**Denticleless protein homolog (Dtl), Mus musculus**

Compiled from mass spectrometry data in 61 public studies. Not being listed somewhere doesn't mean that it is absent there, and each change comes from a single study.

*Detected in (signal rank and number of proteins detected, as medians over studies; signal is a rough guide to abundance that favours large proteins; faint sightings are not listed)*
MII oocytes; #1900 of 5200 (2 studies, 1700 to 2200)
anterior presomitic mesoderm; #2300 of 7500 (1 study)
posterior presomitic mesoderm; #2400 of 7400 (1 study)
somites; #2500 of 7500 (1 study)
colon; #3000 of 8800 (1 study)
preCFU-E bone marrow progenitors; #2400 of 4400 (1 study)
E0771 cells; #2900 of 6000 (1 study)
embryonic fibroblasts; #3400 of 7700 (3 studies, 2400 to 5700)
late 1-cell embryo; #2900 of 5200 (2 studies, 2200 to 3500)
MH22a cells; #3200 of 6300 (1 study)
ML-1 cells; #3500 of 7000 (1 study)
NSC-34 cells; #3400 of 6300 (1 study)
embryonic stem cells; #3400 of 6100 (5 studies, 3200 to 5000)
mIMCD3 cells; #3400 of 5500 (1 study)
blood progenitor cells; #4400 of 8300 (1 study)
CD8+ T cells; #4200 of 7700 (3 studies, 4000 to 5500)
N9 microglia; #3900 of 6300 (1 study)
Neuro-2a cells; #4300 of 7200 (2 studies, 4100 to 4400)
spermatocytes; #4200 of 7000 (1 study)
Ba/F3 cells; #3800 of 5700 (1 study)
MIN6 cells; #4900 of 8300 (1 study)
MutuDC cells; #4400 of 6400 (1 study)
B16-F10 cells; #4800 of 7400 (1 study)
round spermatids; #4800 of 7000 (1 study)
neuroblastoma tumor; #5200 of 8200 (2 studies, 4300 to 6200)
IMG microglial cells; #5300 of 8300 (1 study)
testis; #5700 of 9600 (2 studies, 5600 to 5800)
B cells; #5100 of 7500 (1 study)

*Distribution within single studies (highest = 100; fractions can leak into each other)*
MII oocytes 100, morula 69, late 1-cell embryo 64, 8-cell embryo 64, down to 4-cell embryo 40
fractions of neural stem cells: cytosol 100, whole 66, nucleus 33

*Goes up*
8-cell embryo vs 4-cell embryo, in mouse oocytes and preimplantation embryos: 1.6-fold (n=3)
LPS + IL-4 stimulation vs naive, in primary B cells from mouse lymph nodes, activated in culture: quantified only in LPS + IL-4 (n=3)
activated vs naive, in primary B cells from mouse lymph nodes: quantified only in Activated control (n=3)
LPS and IL-4 (24 h) vs naive, in CD19+ B cells sorted from lymph nodes of adult C57BL/6 mice: quantified only in LPS + IL-4 (n=3)
anti-CD40 (40 h) vs naive, in B cells purified from lymph nodes of adult C57BL/6 mice: quantified only in CD40 (n=3)
anti-CD40 + IL-4 (40 h) vs naive, in B cells purified from lymph nodes of adult C57BL/6 mice: quantified only in CD40 + IL-4 (n=3)
anti-IgM (40 h) vs naive, in B cells purified from lymph nodes of adult C57BL/6 mice: quantified only in IgM (n=3)
anti-IgM + anti-CD40 (40 h) vs naive, in B cells purified from lymph nodes of adult C57BL/6 mice: quantified only in IgM + CD40 (n=3); this study has 2 more such comparisons
Acly shRNA knockdown vs control, in mouse C3H10T1/2 cells: 1.9-fold (n=3)
CD3/CD28 activation for 48 h vs non-stimulated, empty vector, in primary CD4+ T cells from mice transduced with an empty vector: 2-fold (n=4)
late G1 (high phospho-Rb) vs G0/early G1 (low phospho-Rb), in activated OT-1 CD8 T cells expanded in culture from mouse lymph nodes, fixed and sorted by cell cycle phase: 3.9-fold (n=3)
CD3/CD28 stimulation for 48 h vs not stimulated, Foxk1 knockout, in CD8+ T cells from wild-type mice: quantified only in KO 48 h (n=4)
24 h of epiblast-like cell induction vs untreated, in mouse embryonic stem cells (E14TG2a) differentiated towards epiblast-like cells: 2.1-fold (n=4)
48 h of epiblast-like cell induction vs untreated, in mouse embryonic stem cells (E14TG2a) differentiated towards epiblast-like cells: 1.7-fold (n=4)
120 h vs 0 h, in mouse embryonic stem cell-derived gastruloids: quantified only in 120 h (n=3)
Slc6a6 (TauT) knockout vs wild type, in Lin-negative leukemia stem cells sorted from spleens of leukemic mice: 1.9-fold (n=5)
low arginine vs normal arginine medium, both with DMSO, in mouse MBEC4 brain microvascular endothelial cells: 1.5-fold (n=3)
round spermatids vs late diplotene spermatocytes, in sorted male germ cells from mouse testis: 2.5-fold (n=3)
early pachytene vs zygotene spermatocytes, in sorted male germ cells from mouse testis: 2.9-fold (n=3)

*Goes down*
Eif4a1 knockout vs wild type, in splenic B cells from Cd23-cre mice activated for 24 h on CD40L-expressing feeder cells with IL-4: 5.1-fold (n=3)
Myc knockout vs control, in splenic follicular B cells from mice, sorted and activated in culture with anti-IgM and IL-4 for 24 h: quantified only in Control (n=3)
rapamycin vs no rapamycin, both with anti-IgM + anti-CD40 + IL-4, in primary B cells from mouse lymph nodes, activated in culture: 7.3-fold (n=3)
MYCi361 vs untreated, both activated, in primary B cells from mouse lymph nodes: 14-fold (n=3)
TLR9 ligand added vs none, in wild-type B cells stimulated with anti-IgM and anti-CD40, in splenic CD23+ B cells from mice, purified and stimulated in vitro: 1.8-fold (n=4)
TLR9 ligand added vs none, in Rock1 knockout B cells stimulated with anti-IgM and anti-CD40, in splenic CD23+ B cells from mice, purified and stimulated in vitro: 1.7-fold (n=4)
midostaurin (100 nM, 24 h) vs untreated, in subcellular fractions of mouse Ba/F3 cells expressing FLT3-ITD in the juxtamembrane domain: 5.8-fold (n=3)
adenine-induced chronic kidney disease vs control diet, both vehicle-treated, in tibial bone marrow of adult male C57BL/6JCrl mice: 1.6-fold (n=5)
G2 and M phase vs late G1 phase, in activated OT-1 CD8 T cells expanded in culture from mouse lymph nodes, fixed and sorted by cell cycle phase: 1.6-fold (n=3)
cycloheximide vs none, during 4.5 h anti-CD3 restimulation, Usp30 knockout, in in vitro activated cytotoxic T lymphocytes from mouse, maintained in IL-2: 2-fold (n=4)
200 nM halofuginone (5 h) vs untreated, in eIF2α S/S cells, in mouse embryonic fibroblasts with wild-type eIF2α (S/S): 1.4-fold (n=2)
200 nM halofuginone (5 h) vs untreated, in eIF2α A/A cells, in mouse embryonic fibroblasts with non-phosphorylatable eIF2α (S51A, A/A): 1.5-fold (n=2)
Elp3 knockout vs control, both with 50 nM rapamycin, in mouse EPP2 pancreatic cancer cells with doxycycline-induced Cas9: 2.1-fold (n=5)
50 nM rapamycin (40 h) vs DMSO in Ctu1 knockout cells, in mouse EPP2 pancreatic cancer cells with doxycycline-induced Cas9: 1.7-fold (n=5)
50 nM rapamycin (40 h) vs DMSO in Elp3 knockout cells, in mouse EPP2 pancreatic cancer cells with doxycycline-induced Cas9: 1.8-fold (n=5)
late 1-cell embryo vs MII oocyte, in mouse oocytes and preimplantation embryos: 1.5-fold (n=3)
osmotic stress (sucrose 450 mosm/L, 24 h) vs control medium, both Bpgm knockdown, in mouse embryonic fibroblast (MEF) cells: 1.6-fold (n=5)
Ndufs4 knockout vs non-targeting control, in allograft tumors of mouse melanoma cells grown in C57BL/6 mice: 1.4-fold (n=4)
early diplotene vs late pachytene spermatocytes, in sorted male germ cells from mouse testis: 4.5-fold (n=3)
4 weeks vs 1 week of age, in spleen of C57BL/6J mice: 2-fold (n=10)
8 weeks vs 4 weeks of age, in spleen of C57BL/6J mice: quantified only in 4 weeks (n=10)
fluvastatin pre-treatment vs none, both LPS + IL-4 in normal medium, in splenic B cells from adult C57BL/6J mice: 2.5-fold (n=4)

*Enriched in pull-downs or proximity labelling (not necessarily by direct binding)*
flow-sorted mitotic chromosomes vs mitotic lysate pellet, in mitotic lysate pellet of metaphase-arrested mouse E14Tg2a embryonic stem cells: 4.1-fold (n=3)

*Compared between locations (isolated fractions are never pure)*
nucleus vs whole cell input, in mouse neural stem cells: 1.9-fold lower (n=4)
nucleus vs cytosol, in mouse neural stem cells: 3.1-fold lower (n=4)
preCFU-E vs preMegE, both wild type, in Mus musculus: 2-fold higher (n=3)

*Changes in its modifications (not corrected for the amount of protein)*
S484 phosphorylation (Q3TLR7): 4OHT induction of cRAF-ErT2 (2 h) vs non-induced, both with DMSO, in Erk1-knockout, Erk2-null mouse embryonic stem cells expressing analogue-sensitive Erk2 Q103A and inducible cRAF-ErT2: 2.7-fold higher (n=3)
S484 phosphorylation (Q3TLR7): 1-NM-PP1 vs DMSO pretreatment, both with 4OHT induction, in Erk1-knockout, Erk2-null mouse embryonic stem cells expressing analogue-sensitive Erk2 Q103A and inducible cRAF-ErT2: 2.4-fold lower (n=3)
S487 phosphorylation (Q3TLR7): 4OHT induction of cRAF-ErT2 (2 h) vs non-induced, both with DMSO, in Erk1-knockout, Erk2-null mouse embryonic stem cells expressing analogue-sensitive Erk2 Q103A and inducible cRAF-ErT2: 1.6-fold higher (n=3)
S511 phosphorylation (Q3TLR7): JAK2 V617F vs wild-type JAK2, both untreated, in mouse Ba/F3 pro-B cells expressing JAK2: 2.1-fold higher (n=4)
S511 phosphorylation (Q3TLR7): quizartinib (24 h) vs untreated, in mouse Ba/F3 cells expressing FLT3-ITD with the insertion in the juxtamembrane domain: 2.6-fold lower (n=4)
S511 phosphorylation (Q3TLR7): quizartinib (24 h) vs untreated, in mouse Ba/F3 cells expressing FLT3-ITD with the insertion in the tyrosine kinase domain: 2.8-fold lower (n=4)
S618 phosphorylation (Q3TLR7): JAK2 V617F vs wild-type JAK2, both untreated, in mouse Ba/F3 pro-B cells expressing JAK2: 4.6-fold higher (n=4)
S618 phosphorylation (Q3TLR7): ruxolitinib and EPO vs EPO alone, wild-type JAK2, in mouse Ba/F3 pro-B cells expressing JAK2: 4.2-fold higher (n=4)
S622 phosphorylation (Q3TLR7): Ybx1 shRNA knockdown vs non-targeting shRNA, in mouse Ba/F3 pro-B cells expressing JAK2 V617F: 1.9-fold higher (n=4)
S655 phosphorylation (Q3TLR7): pilocarpine-induced status epilepticus vs mock treatment, both 24 h after, diazepam given to both, in hippocampus of adult male C57BL/6N mice: 1.5-fold higher (n=4)
S675 phosphorylation (Q3TLR7): ruxolitinib and EPO vs EPO alone, wild-type JAK2, in mouse Ba/F3 pro-B cells expressing JAK2: 2-fold higher (n=4)
S675 phosphorylation (Q3TLR7): Ybx1 shRNA knockdown vs non-targeting shRNA, in mouse Ba/F3 pro-B cells expressing JAK2 V617F: 2.1-fold higher (n=4)
S678 phosphorylation (Q3TLR7): Fgfr2 lacking exon 18 overexpression vs GFP, in mouse NMuMG mammary epithelial cells stably expressing the indicated construct: 1.7-fold lower (n=4)
S680 phosphorylation (Q3TLR7): Ybx1 shRNA knockdown vs non-targeting shRNA, in mouse Ba/F3 pro-B cells expressing JAK2 V617F: 1.7-fold higher (n=4)
S694 phosphorylation (Q3TLR7): etoposide (0.5 µM, 4 h) vs untreated, in mouse embryonic stem cells grown in SILAC medium: 3.6-fold lower (n=2)
S694 phosphorylation (UID93400): 1 Gy X-rays vs unirradiated, 4 h after irradiation, in mouse IB10 embryonic stem cells: 2-fold higher (n=6)
T191 phosphorylation (Q3TLR7): HBSS starvation (1 h) vs fed DMEM, in ULK1-re-expressing cells, in ULK1/ULK2 double knockout mouse embryonic fibroblasts: 2-fold lower (n=5)
T196 phosphorylation (Q3TLR7): HBSS starvation (1 h) vs fed DMEM, in ULK1-re-expressing cells, in ULK1/ULK2 double knockout mouse embryonic fibroblasts: 2.1-fold lower (n=5)
T507 phosphorylation (Q3TLR7): ruxolitinib and EPO vs EPO alone, wild-type JAK2, in mouse Ba/F3 pro-B cells expressing JAK2: 3.8-fold higher (n=4)
T507 phosphorylation (Q3TLR7): Ybx1 shRNA knockdown vs non-targeting shRNA, in mouse Ba/F3 pro-B cells expressing JAK2 V617F: 2-fold higher (n=4)
T515 phosphorylation (Q3TLR7): JAK2 V617F vs wild-type JAK2, both untreated, in mouse Ba/F3 pro-B cells expressing JAK2: 2.2-fold higher (n=4)
T515 phosphorylation (Q3TLR7): ruxolitinib and EPO vs EPO alone, wild-type JAK2, in mouse Ba/F3 pro-B cells expressing JAK2: 2-fold higher (n=4)
T515 phosphorylation (Q3TLR7): Ybx1 shRNA knockdown vs non-targeting shRNA, in mouse Ba/F3 pro-B cells expressing JAK2 V617F: 1.5-fold higher (n=4)
T515 phosphorylation (Q3TLR7): quizartinib (24 h) vs untreated, in mouse Ba/F3 cells expressing FLT3-ITD with the insertion in the juxtamembrane domain: 2.6-fold lower (n=4)
T515 phosphorylation (Q3TLR7): quizartinib (24 h) vs untreated, in mouse Ba/F3 cells expressing FLT3-ITD with the insertion in the tyrosine kinase domain: 2.3-fold lower (n=4)
T701 phosphorylation (UID132643): 1 Gy X-rays vs unirradiated, 4 h after irradiation, in mouse IB10 embryonic stem cells: 2-fold higher (n=6)
T701 phosphorylation (Q3TLR7): day 3 vs day 1 after plating, Erk1 R84S, in mouse NIH3T3 cell clones stably expressing human Erk1: 3.2-fold lower (n=3)
T716 phosphorylation (Q3TLR7): day 3 vs day 1 after plating, Erk1 R84S, in mouse NIH3T3 cell clones stably expressing human Erk1: 2.6-fold lower (n=3)